Mytilus galloprovincialis MGAL_10B008018 Importin N-terminal domain-containing protein

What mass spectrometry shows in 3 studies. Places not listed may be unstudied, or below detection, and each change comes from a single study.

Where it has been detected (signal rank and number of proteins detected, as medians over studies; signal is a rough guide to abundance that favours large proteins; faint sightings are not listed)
- oocytes  no. 180 of 2700 (1 study)
- gill  no. 420 of 3600 (1 study)
- hemocytes  no. 600 of 1100 (1 study)